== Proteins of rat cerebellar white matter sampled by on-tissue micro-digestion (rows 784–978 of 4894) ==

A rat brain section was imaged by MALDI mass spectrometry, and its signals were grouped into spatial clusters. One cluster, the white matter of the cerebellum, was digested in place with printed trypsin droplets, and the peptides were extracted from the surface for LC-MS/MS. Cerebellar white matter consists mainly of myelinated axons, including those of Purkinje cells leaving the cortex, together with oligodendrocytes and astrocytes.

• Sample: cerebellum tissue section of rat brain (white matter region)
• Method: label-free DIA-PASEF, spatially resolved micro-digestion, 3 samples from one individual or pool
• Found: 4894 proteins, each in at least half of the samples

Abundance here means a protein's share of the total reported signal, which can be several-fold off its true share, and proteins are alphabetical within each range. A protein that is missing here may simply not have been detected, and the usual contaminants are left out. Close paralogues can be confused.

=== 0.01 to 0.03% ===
• Abhd14b – Putative protein-lysine deacylase ABHD14B
• Abi1 – Abl interactor 1
• Abi2 – Abl-interactor 2
• Abr – Active breakpoint cluster region-related protein
• Acadvl – Very long-chain specific acyl-CoA dehydrogenase, mitochondrial
• Aco1 – Cytoplasmic aconitate hydratase
• Acot9 – Acyl-CoA thioesterase 9
• Adam23 – ADAM metallopeptidase domain 23
• Afg3l2 – AFG3 like matrix AAA peptidase subunit 2
• Ahcy – Adenosylhomocysteinase
• Ahsa1 – Activator of 90 kDa heat shock protein ATPase homolog 1
• Aifm1 – Apoptosis-inducing factor 1, mitochondrial
• Ak2 – Adenylate kinase 2, mitochondrial
• Akt3 – RAC-gamma serine/threonine-protein kinase
• Aldh3a2 – Aldehyde dehydrogenase family 3 member A2
• Ampd2 – AMP deaminase 2
• Ap2s1 – AP-2 complex subunit sigma
• Arl8b – ADP-ribosylation factor-like protein 8B
• Atat1 – Alpha-tubulin N-acetyltransferase 1
• Atp1b3 – Sodium/potassium-transporting ATPase subunit beta-3
• Atp5if1 – ATPase inhibitor, mitochondrial
• Atp5pf – ATP synthase peripheral stalk subunit F6, mitochondrial
• Bles03 – UPF0696 protein C11orf68 homolog
• Bola2
• Carhsp1 – Calcium-regulated heat stable protein 1
• Cast – Calpastatin
• Cd9 – CD9 antigen
• Cdc37 – Hsp90 co-chaperone Cdc37
• Cdc42ep1 – Cdc42 effector protein 1
• Cdc42ep4 – CDC42 effector protein (Rho GTPase binding) 4 (Predicted), isoform CRA_a
• Cisd1 – CDGSH iron-sulfur domain-containing protein 1
• Clip2 – CAP-Gly domain-containing linker protein 2
• Coasy – Bifunctional coenzyme A synthase
• Cops8 – COP9 signalosome complex subunit 8
• Cox7c – Cytochrome c oxidase subunit 7C, mitochondrial
• Crat – Carnitine O-acetyltransferase
• Crk – Adapter molecule crk
• Crkl – Crk-like protein
• Csdc2 – Cold shock domain-containing protein C2
• Ctnna1 – Catenin alpha-1
• Cul5 – Cullin-5
• Cyrib – CYFIP related Rac1 interactor B
• Dclk1 – Serine/threonine-protein kinase DCLK1
• Ddost – Dolichyl-diphosphooligosaccharide--protein glycosyltransferase 48 kDa subunit
• Ddx6 – Probable ATP-dependent RNA helicase DDX6
• Dlg1 – Disks large homolog 1
• Dmxl2 – Dmx-like 2
• Dpp3 – Dipeptidyl peptidase 3
• Dtna – Dystrobrevin, alpha
• Ehd3 – EH domain-containing protein 3
• Eml2 – Echinoderm microtubule-associated protein-like 2
• Enoph1 – Enolase-phosphatase E1
• ENSRNOG00000065234
• Ephx2 – Bifunctional epoxide hydrolase 2
• Etf1 – Eukaryotic peptide chain release factor subunit 1
• Fam162a – Protein FAM162A
• Fam98a – Protein FAM98A
• Fau – Small ribosomal subunit protein eS30
• Fdxr – NADPH:adrenodoxin oxidoreductase, mitochondrial
• Fga – Fibrinogen alpha chain
• Fgf2 – Fibroblast growth factor 2
• Fkbp3 – peptidylprolyl isomerase
• Fmnl2 – Formin-like 2
• Fus
• Gad1 – Glutamate decarboxylase 1
• Gclc – Glutamate--cysteine ligase catalytic subunit
• Gk – Glycerol kinase
• Gnai3 – Guanine nucleotide-binding protein G(i) subunit alpha-3
• Gnas – Guanine nucleotide-binding protein G(s) subunit alpha isoforms short
• Gng12 – Guanine nucleotide-binding protein subunit gamma
• Gpr158 – Metabotropic glycine receptor
• Grb2 – Growth factor receptor-bound protein 2
• Grid2 – Glutamate receptor ionotropic, delta-2
• Gsta4 – Glutathione S-transferase alpha-4
• Gstm3 – Glutathione S-transferase
• Gyg1 – Glycogenin-1
• H2ac18 – Histone H2A type 2-A
• Hebp2 – Heme-binding protein 2
• Hnrnpl – Heterogeneous nuclear ribonucleoprotein L
• Hsd17b12 – Very-long-chain 3-oxoacyl-CoA reductase
• Iah1 – Isoamyl acetate-hydrolyzing esterase 1 homolog
• Iars1 – Isoleucine--tRNA ligase, cytoplasmic
• Inpp4a – Inositol polyphosphate-4-phosphatase type I A
• Ipo7 – Importin 7 (Predicted), isoform CRA_c
• Iqsec1 – IQ motif and SEC7 domain-containing protein 1
• Khdrbs1 – KH domain-containing, RNA-binding, signal transduction-associated protein 1
• Kif2a – Kinesin-like protein KIF2A
• Klc2 – Kinesin light chain
• Lgalsl – Galectin
• Lgi1 – Leucine-rich glioma-inactivated protein 1
• Llgl1 – Lethal(2) giant larvae protein homolog 1
• Lrpprc – Leucine-rich PPR motif-containing protein, mitochondrial
• Lrrc57 – Leucine-rich repeat-containing protein 57
• Lrrc59 – Leucine-rich repeat-containing protein 59
• Lypla2 – Acyl-protein thioesterase 2
• Lztfl1 – Leucine zipper transcription factor-like protein 1
• Madd – MAP kinase-activating death domain protein
• Map7d1 – MAP7 domain-containing protein 1
• Mcts1 – Malignant T-cell-amplified sequence 1
• Me2 – Malic enzyme
• Me3 – Malic enzyme
• Mff – Mitochondrial fission factor
• Micos13 – MICOS complex subunit MIC13
• Mpc1 – Mitochondrial pyruvate carrier 1
• Mpp1 – 55 kDa erythrocyte membrane protein
• Mrpl12 – Large ribosomal subunit protein bL12m
• Mtdh – Protein LYRIC
• Myef2 – Myelin expression factor 2
• Myh14 – Myosin heavy chain 14
• Myh9 – Myosin-9
• Myo6 – Unconventional myosin-VI
• Nans – N-acetylneuraminate-9-phosphate synthase
• Nap1l4 – Nucleosome assembly protein 1-like 4
• Nap1l5 – Nucleosome assembly protein 1-like 5
• Nars1 – Asparagine--tRNA ligase, cytoplasmic
• Nckipsd – NCK interacting protein with SH3 domain
• Ndufs2 – NADH dehydrogenase [ubiquinone] iron-sulfur protein 2, mitochondrial
• Nherf1 – Na(+)/H(+) exchange regulatory cofactor NHE-RF1
• Nono – Non-POU domain-containing octamer-binding protein
• Opalin
• Oscp1
• Oxr1 – Oxidation resistance protein 1
• Pex5l – PEX5-related protein
• Pgls – 6-phosphogluconolactonase
• Pitpna – Phosphatidylinositol transfer protein alpha isoform
• Plgrkt – Plasminogen receptor (KT)
• Plpp3 – Phospholipid phosphatase 3
• Ppm1a – Protein phosphatase 1A
• Ppp2r2a – Serine/threonine-protein phosphatase 2A 55 kDa regulatory subunit B alpha isoform
• Praf2 – PRA1 family protein
• Prkaca – cAMP-dependent protein kinase catalytic subunit alpha
• Prkca – Protein kinase C alpha type
• Prpf19 – Pre-mRNA-processing factor 19
• Psma6 – Proteasome subunit alpha type-6
• Psmb2 – Proteasome subunit beta type-2
• Psmd12 – 26S proteasome non-ATPase regulatory subunit 12
• Psmd14 – Proteasome (Prosome, macropain) 26S subunit, non-ATPase, 14
• Psmd2 – 26S proteasome non-ATPase regulatory subunit 2
• Psmd3 – 26S proteasome non-ATPase regulatory subunit 3
• Psmd4 – 26S proteasome non-ATPase regulatory subunit 4
• Psmd6 – 26S proteasome non-ATPase regulatory subunit 6
• Psmd9 – 26S proteasome non-ATPase regulatory subunit 9
• Pura – Purine rich element binding protein A
• Rab3c – Ras-related protein Rab-3C
• Rabl6 – Rab-like protein 6
• Ranbp1 – RAN binding protein 1
• Rdx – Radixin
• Rph3a – Rabphilin-3A
• Rpl24 – Large ribosomal subunit protein eL24
• Rpl27a – Large ribosomal subunit protein uL15
• Rplp1 – Large ribosomal subunit protein P1
• Rpn1 – Dolichyl-diphosphooligosaccharide--protein glycosyltransferase subunit 1
• Rps13 – Small ribosomal subunit protein uS15
• Rps26 – Small ribosomal subunit protein eS26
• Rps4x – Small ribosomal subunit protein eS4
• Rps9 – Small ribosomal subunit protein uS4
• Sar1a – small monomeric GTPase
• Sarnp – SAP domain-containing ribonucleoprotein
• Sec24c – SEC24 homolog C, COPII coat complex component
• Sh3glb1 – Endophilin-B1
• Shmt2 – Serine hydroxymethyltransferase
• Slc1a6 – Excitatory amino acid transporter 4
• Slc44a1 – Choline transporter-like protein 1
• Slc6a9 – Sodium- and chloride-dependent glycine transporter 1
• Snd1 – Staphylococcal nuclease domain-containing protein 1
• Snph – Syntaphilin
• Snx1 – Sorting nexin-1
• Snx12
• Snx27 – Sorting nexin-27
• Srm – Spermidine synthase
• Srsf7 – Serine and arginine rich splicing factor 7
• Stub1 – E3 ubiquitin-protein ligase CHIP
• Stx12 – Syntaxin-12
• Tardbp – TAR DNA-binding protein 43
• Tbc1d10b – TBC1 domain family, member 10b (Predicted)
• Tbca – Tubulin-specific chaperone A
• Tceal6 – Transcription elongation factor A like 3
• Tfg – RCG52996, isoform CRA_a
• Tjp2 – Tight junction protein 2
• Tmsb10 – Thymosin beta-10
• Tmx2 – Thioredoxin-related transmembrane protein 2
• Trim28 – Transcription intermediary factor 1-beta
• Trim3 – Tripartite motif-containing protein 3
• Tsc22d3 – TSC22 domain family protein 3
• Ube2i – SUMO-conjugating enzyme UBC9
• Ube2l3 – E2 ubiquitin-conjugating enzyme
• Ube2o – (E3-independent) E2 ubiquitin-conjugating enzyme
• Ube2v1 – Ubiquitin conjugating enzyme E2 V1
• Ubxn1 – UBX domain-containing protein 1
• Vps26b – VPS26 retromer complex component B
• Vps4a – Vacuolar protein sorting-associated protein 4A
• Wbp2 – WW domain-binding protein 2
• Xpnpep1 – Xaa-Pro aminopeptidase 1
• Yars1 – Tyrosine--tRNA ligase, cytoplasmic
• Zbtb8os – Protein archease